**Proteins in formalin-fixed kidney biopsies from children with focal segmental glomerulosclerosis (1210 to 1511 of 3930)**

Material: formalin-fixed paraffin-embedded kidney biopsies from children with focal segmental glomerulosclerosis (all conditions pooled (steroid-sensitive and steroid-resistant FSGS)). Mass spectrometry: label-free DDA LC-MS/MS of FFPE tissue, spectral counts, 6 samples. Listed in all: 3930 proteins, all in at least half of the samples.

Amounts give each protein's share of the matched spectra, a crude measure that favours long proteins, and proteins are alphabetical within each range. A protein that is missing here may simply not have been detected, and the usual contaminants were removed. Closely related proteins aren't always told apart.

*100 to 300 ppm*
Alanine--tRNA ligase, mitochondrial (AARS2); Actin-binding LIM protein 1 (ABLIM1); Apoptotic chromatin condensation inducer in the nucleus (ACIN1); Cytosolic acyl coenzyme A thioester hydrolase (ACOT7); Alpha-centractin (ACTR1A); Adenosine kinase (ADK); Adenylosuccinate synthetase isozyme 1 (ADSS1); Acylglycerol kinase, mitochondrial (AGK); Aminoacyl tRNA synthase complex-interacting multifunctional protein 1 (AIMP1); Aldehyde dehydrogenase family 16 member A1 (ALDH16A1); Fructose-bisphosphate aldolase C (ALDOC); Ankyrin-2 (ANK2); Rabankyrin-5 (ANKFY1); Acidic leucine-rich nuclear phosphoprotein 32 family member A (ANP32A); AP-3 complex subunit mu-1 (AP3M1); Apoptosis inhibitor 5 (API5); ADP-ribosylation factor 4 (ARF4); Arginase-2, mitochondrial (ARG2); Actin-related protein 2/3 complex subunit 1A (ARPC1A); Aspartoacylase (ASPA); Aspartyl/asparaginyl beta-hydroxylase (ASPH); Isoaspartyl peptidase/L-asparaginase (ASRGL1); ATPase family AAA domain-containing protein 3A (ATAD3A); Atlastin-3 (ATL3); Plasma membrane calcium-transporting ATPase 1 (ATP2B1); ATP synthase F(0) complex subunit g, mitochondrial (ATP5MG).
ATP synthase peripheral stalk subunit F6, mitochondrial (ATP5PF); V-type proton ATPase subunit F (ATP6V1F); Large proline-rich protein BAG6 (BAG6); BAR/IMD domain-containing adapter protein 2 (BAIAP2); Branched-chain alpha-ketoacid dehydrogenase kinase (BCKDK); Myc box-dependent-interacting protein 1 (BIN1); 3'(2'),5'-bisphosphate nucleotidase 1 (BPNT1); Basigin (BSG); UPF0598 protein C8orf82 (C8orf82); Calcium/calmodulin-dependent protein kinase type II subunit delta (CAMK2D); F-actin-capping protein subunit alpha-1 (CAPZA1); Cysteine--tRNA ligase, cytoplasmic (CARS1); 3-oxoacyl-[acyl-carrier-protein] reductase (CBR4); Monocyte differentiation antigen CD14 (CD14); Cell division control protein 42 homolog (CDC42); Cadherin-related family member 5 (CDHR5); Cingulin-like protein 1 (CGNL1); Clathrin interactor 1 (CLINT1); ATP-dependent clpX-like chaperone, mitochondrial (CLPX); N-acylneuraminate cytidylyltransferase (CMAS); Calponin-1 (CNN1); CCR4-NOT transcription complex subunit 1 (CNOT1); COP9 signalosome complex subunit 2 (COPS2); Atypical kinase COQ8A, mitochondrial (COQ8A); Coronin-1B (CORO1B); Cytochrome c oxidase subunit 5B, mitochondrial (COX5B).
Ceruloplasmin (CP); Copine-1 (CPNE1); Crk-like protein (CRKL); Cold shock domain-containing protein E1 (CSDE1); Casein kinase II subunit alpha (CSNK2A1); Cystathionine gamma-lyase (CTH); Protein CutA (CUTA); D-amino-acid oxidase (DAO); Drebrin-like protein (DBNL); Probable ATP-dependent RNA helicase DDX6 (DDX6); Peroxisomal 2,4-dienoyl-CoA reductase [(3E)-enoyl-CoA-producing] (DECR2); Dehydrogenase/reductase SDR family member 7B (DHRS7B); H/ACA ribonucleoprotein complex subunit DKC1 (DKC1); DmX-like protein 1 (DMXL1); DnaJ homolog subfamily A member 3, mitochondrial (DNAJA3); DnaJ homolog subfamily B member 1 (DNAJB1); Destrin (DSTN); Dual specificity protein phosphatase 23 (DUSP23); Cytoplasmic dynein 1 intermediate chain 2 (DYNC1I2); Proteasome adapter and scaffold protein ECM29 (ECPAS); Elongation factor 1-beta (EEF1B2); Eukaryotic translation elongation factor 1 epsilon-1 (EEF1E1); Eukaryotic translation initiation factor 2 subunit 3 (EIF2S3); Eukaryotic translation initiation factor 3 subunit D (EIF3D); Eukaryotic translation initiation factor 3 subunit G (EIF3G); Eukaryotic initiation factor 4A-II (EIF4A2).
ELAV-like protein 1 (ELAVL1); ER membrane protein complex subunit 1 (EMC1); Echinoderm microtubule-associated protein-like 2 (EML2); Epidermal growth factor receptor substrate 15 (EPS15); Epidermal growth factor receptor kinase substrate 8 (EPS8); Persulfide dioxygenase ETHE1, mitochondrial (ETHE1); RNA-binding protein EWS (EWSR1); Exocyst complex component 3-like protein 2 (EXOC3L2); Exocyst complex component 4 (EXOC4); Prothrombin (F2); Fibulin-5 (FBLN5); NADPH:adrenodoxin oxidoreductase, mitochondrial (FDXR); Bis(5'-adenosyl)-triphosphatase (FHIT); Peptidyl-prolyl cis-trans isomerase FKBP3 (FKBP3); Peptidyl-prolyl cis-trans isomerase FKBP5 (FKBP5); FAD synthase (FLAD1); Filamin-C (FLNC); Dimethylaniline monooxygenase [N-oxide-forming] 4 (FMO4); Vitamin D-binding protein (GC); Rab GDP dissociation inhibitor alpha (GDI1); Golgi apparatus protein 1 (GLG1); Guanine nucleotide-binding protein G(i) subunit alpha-3 (GNAI3); Guanine nucleotide-binding protein G(I)/G(S)/G(T) subunit beta-2 (GNB2); Golgin subfamily B member 1 (GOLGB1); GrpE protein homolog 1, mitochondrial (GRPEL1); Histone H1.0 (H1-0).
Hydroxyacylglutathione hydrolase, mitochondrial (HAGH); 2-Hydroxyacid oxidase 2 (HAO2); Protein deacetylase HDAC6 (HDAC6); Haloacid dehalogenase-like hydrolase domain-containing protein 2 (HDHD2); Heme oxygenase 1 (HMOX1); Heterogeneous nuclear ribonucleoprotein A0 (HNRNPA0); Heterogeneous nuclear ribonucleoprotein U-like protein 1 (HNRNPUL1); Estradiol 17-beta-dehydrogenase 11 (HSD17B11); Heat shock protein beta-6 (HSPB6); Heat shock protein 105 kDa (HSPH1); Huntingtin (HTT); Isocitrate dehydrogenase [NAD] subunit beta, mitochondrial (IDH3B); Cation-independent mannose-6-phosphate receptor (IGF2R); Insulin-like growth factor-binding protein 7 (IGFBP7); Immunoglobulin lambda constant 2 (IGLC2); Inosine-5'-monophosphate dehydrogenase 2 (IMPDH2); Inverted formin-2 (INF2); Importin-7 (IPO7); Isochorismatase domain-containing protein 1 (ISOC1); Inter-alpha-trypsin inhibitor heavy chain H1 (ITIH1); Inter-alpha-trypsin inhibitor heavy chain H2 (ITIH2); Inter-alpha-trypsin inhibitor heavy chain H4 (ITIH4); Inositol 1,4,5-trisphosphate-gated calcium channel ITPR2 (ITPR2); Iodotyrosine deiodinase 1 (IYD); KH domain-containing, RNA-binding, signal transduction-associated protein 1 (KHDRBS1); Serine beta-lactamase-like protein LACTB, mitochondrial (LACTB).
Ragulator complex protein LAMTOR3 (LAMTOR3); Leucine--tRNA ligase, mitochondrial (LARS2); LIM and SH3 domain protein 1 (LASP1); Vesicular integral-membrane protein VIP36 (LMAN2); Core histone macro-H2A.2 (MACROH2A2); Protein MAL2 (MAL2); Microtubule-associated protein tau (MAPT); Matrilin-2 (MATN2); Mitochondrial antiviral-signaling protein (MAVS); Mitochondrial intermediate peptidase (MIPEP); Malectin (MLEC); Methylmalonic aciduria type A protein, mitochondrial (MMAA); Mitochondrial pyruvate carrier 2 (MPC2); Mannose-6-phosphate isomerase (MPI); Large ribosomal subunit protein mL38 (MRPL38); Small ribosomal subunit protein mS22 (MRPS22); Small ribosomal subunit protein mS27 (MRPS27); Metastasis-associated protein MTA2 (MTA2); Serine/threonine-protein kinase mTOR (MTOR); Metaxin-1 (MTX1); Myb-binding protein 1A (MYBBP1A); Nascent polypeptide-associated complex subunit alpha (NACA); NAD kinase 2, mitochondrial (NADK2); Nicotinamide phosphoribosyltransferase (NAMPT); Neutral cholesterol ester hydrolase 1 (NCEH1); BOS complex subunit NCLN (NCLN).
NADH dehydrogenase [ubiquinone] 1 alpha subcomplex subunit 10, mitochondrial (NDUFA10); NADH dehydrogenase [ubiquinone] 1 alpha subcomplex subunit 2 (NDUFA2); NADH dehydrogenase [ubiquinone] 1 alpha subcomplex subunit 5 (NDUFA5); NADH dehydrogenase [ubiquinone] 1 alpha subcomplex subunit 6 (NDUFA6); NADH dehydrogenase [ubiquinone] 1 alpha subcomplex subunit 8 (NDUFA8); NADH dehydrogenase [ubiquinone] 1 beta subcomplex subunit 8, mitochondrial (NDUFB8); Protein Niban 2 (NIBAN2); Deaminated glutathione amidase (NIT1); Glycylpeptide N-tetradecanoyltransferase 1 (NMT1); N-acetylneuraminate lyase (NPL); Nuclear protein localization protein 4 homolog (NPLOC4); NSFL1 cofactor p47 (NSFL1C); Cleavage and polyadenylation specificity factor subunit 5 (NUDT21); Nuclear pore complex protein Nup205 (NUP205); Nuclear pore complex protein Nup93 (NUP93); Oxysterol-binding protein 1 (OSBP); Oxysterol-binding protein-related protein 8 (OSBPL8); Polyadenylate-binding protein 2 (PABPN1); Protein kinase C and casein kinase substrate in neurons protein 2 (PACSIN2); Platelet-activating factor acetylhydrolase IB subunit alpha2 (PAFAH1B2); PALM2-AKAP2 fusion protein (PALM2AKAP2); Paralemmin-3 (PALM3); Bifunctional 3'-phosphoadenosine 5'-phosphosulfate synthase 2 (PAPSS2); Pterin-4-alpha-carbinolamine dehydratase (PCBD1); Protein-L-isoaspartate(D-aspartate) O-methyltransferase (PCMT1); Ethanolamine-phosphate cytidylyltransferase (PCYT2).
Programmed cell death protein 6 (PDCD6); [Pyruvate dehydrogenase (acetyl-transferring)] kinase isozyme 2, mitochondrial (PDK2); Pyruvate dehydrogenase phosphatase regulatory subunit, mitochondrial (PDPR); Proline-, glutamic acid- and leucine-rich protein 1 (PELP1); 6-phosphofructo-2-kinase/fructose-2,6-bisphosphatase 2 (PFKFB2); Membrane-associated progesterone receptor component 1 (PGRMC1); 1-phosphatidylinositol 4,5-bisphosphate phosphodiesterase delta-1 (PLCD1); 1-phosphatidylinositol 4,5-bisphosphate phosphodiesterase gamma-2 (PLCG2); Pleckstrin homology domain-containing family A member 6 (PLEKHA6); Protein PML (PML); Mitochondrial-processing peptidase subunit alpha (PMPCA); Phosphomevalonate kinase (PMVK); Serine/threonine-protein phosphatase PP1-beta catalytic subunit (PPP1CB); Serine/threonine-protein phosphatase 2A catalytic subunit alpha isoform (PPP2CA); Prolyl endopeptidase (PREP); Interferon-inducible double-stranded RNA-dependent protein kinase activator A (PRKRA); Protein arginine N-methyltransferase 5 (PRMT5); Proline dehydrogenase 1, mitochondrial (PRODH); Ribose-phosphate pyrophosphokinase 2 (PRPS2); Phosphoribosyl pyrophosphate synthase-associated protein 2 (PRPSAP2); Peroxiredoxin-like 2A (PRXL2A); Proteasome subunit beta type-2 (PSMB2); Proteasome activator complex subunit 3 (PSME3); Paraspeckle component 1 (PSPC1); Small ribosomal subunit protein mS39 (PTCD3); Tyrosine-protein phosphatase non-receptor type 23 (PTPN23).
Poly(U)-binding-splicing factor PUF60 (PUF60); Rab11 family-interacting protein 5 (RAB11FIP5); Ras-related protein Rab-5B (RAB5B); Ras-related protein Rab-6A (RAB6A); E3 SUMO-protein ligase RanBP2 (RANBP2); Histone-binding protein RBBP4 (RBBP4); Retinol dehydrogenase 13 (RDH13); RAB11-binding protein RELCH (RELCH); Replication protein A 70 kDa DNA-binding subunit (RPA1); Large ribosomal subunit protein uL16 (RPL10); Large ribosomal subunit protein eL14 (RPL14); Large ribosomal subunit protein uL22 (RPL17); Large ribosomal subunit protein eL20 (RPL18A); Large ribosomal subunit protein eL27 (RPL27); Large ribosomal subunit protein uL18 (RPL5); Large ribosomal subunit protein eL8 (RPL7A); Regulation of nuclear pre-mRNA domain-containing protein 1B (RPRD1B); Small ribosomal subunit protein uS17 (RPS11); Small ribosomal subunit protein eS12 (RPS12); Small ribosomal subunit protein uS11 (RPS14); Small ribosomal subunit protein uS9 (RPS16); Small ribosomal subunit protein uS13 (RPS18); Small ribosomal subunit protein uS10 (RPS20); Small ribosomal subunit protein eS21 (RPS21); Small ribosomal subunit protein eS26 (RPS26); Small ribosomal subunit protein eS7 (RPS7).
Protein S100-A10 (S100A10); Small COPII coat GTPase SAR1B (SAR1B); Lysosome membrane protein 2 (SCARB2); Sec1 family domain-containing protein 1 (SCFD1); Protein SEC13 homolog (SEC13); Protein transport protein Sec24B (SEC24B); Heparin cofactor 2 (SERPIND1); Protein SET (SET); Splicing factor 3A subunit 3 (SF3A3); Sedoheptulokinase (SHPK); Superkiller complex protein 8 (SKIC8); Solute carrier family 22 member 12 (SLC22A12); Solute carrier family 23 member 1 (SLC23A1); Sodium/mannose cotransporter SLC5A10 (SLC5A10); SWI/SNF-related matrix-associated actin-dependent regulator of chromatin subfamily A member 2 (SMARCA2); WD40 repeat-containing protein SMU1 (SMU1); U1 small nuclear ribonucleoprotein 70 kDa (SNRNP70); Small nuclear ribonucleoprotein Sm D2 (SNRPD2); Sorting nexin-27 (SNX27); Sorting nexin-4 (SNX4); Extracellular superoxide dismutase [Cu-Zn] (SOD3); Vinexin (SORBS3); Spermatogenesis-associated protein 20 (SPATA20); Proto-oncogene tyrosine-protein kinase Src (SRC); Signal recognition particle 14 kDa protein (SRP14); Serrate RNA effector molecule homolog (SRRT).
Serine/arginine-rich splicing factor 10 (SRSF10); Serine/arginine-rich splicing factor 11 (SRSF11); Serine/arginine-rich splicing factor 5 (SRSF5); Translocon-associated protein subunit delta (SSR4); Serine/threonine-protein kinase 24 (STK24); Dolichyl-diphosphooligosaccharide--protein glycosyltransferase subunit STT3A (STT3A); Syntaxin-7 (STX7); Syntaxin-binding protein 3 (STXBP3); Activated RNA polymerase II transcriptional coactivator p15 (SUB1); Sulfotransferase 1C2 (SULT1C2); Inactive C-alpha-formylglycine-generating enzyme 2 (SUMF2); Sushi domain-containing protein 2 (SUSD2); Thy-1 membrane glycoprotein (THY1); Trimethyllysine dioxygenase, mitochondrial (TMLHE); Lamina-associated polypeptide 2, isoforms beta/gamma (TMPO); Thiol S-methyltransferase TMT1A (TMT1A); Tensin-2 (TNS2); Toll-interacting protein (TOLLIP); DNA topoisomerase 2-beta (TOP2B); Quinone oxidoreductase PIG3 (TP53I3); Tropomyosin alpha-1 chain (TPM1); Tripeptidyl-peptidase 2 (TPP2); E3 ubiquitin/ISG15 ligase TRIM25 (TRIM25); Tubulin alpha-1A chain (TUBA1A); Tubulin gamma-1 chain (TUBG1); Twinfilin-1 (TWF1).
Thioredoxin reductase 1, cytoplasmic (TXNRD1); Ubiquitin-associated protein 2-like (UBAP2L); Ubiquilin-2 (UBQLN2); Ubiquitin recognition factor in ER-associated degradation protein 1 (UFD1); Uridine 5'-monophosphate synthase (UMPS); Protein unc-45 homolog A (UNC45A); Cytochrome b-c1 complex subunit 7 (UQCRB); Harmonin (USH1C); Ubiquitin carboxyl-terminal hydrolase 14 (USP14); Protein VAC14 homolog (VAC14); Non-selective voltage-gated ion channel VDAC3 (VDAC3); Vacuolar protein sorting-associated protein 18 homolog (VPS18); Vacuolar protein sorting-associated protein 26C (VPS26C); WASH complex subunit 2A (WASHC2A); WD repeat-containing protein 81 (WDR81); 14-3-3 protein gamma (YWHAG).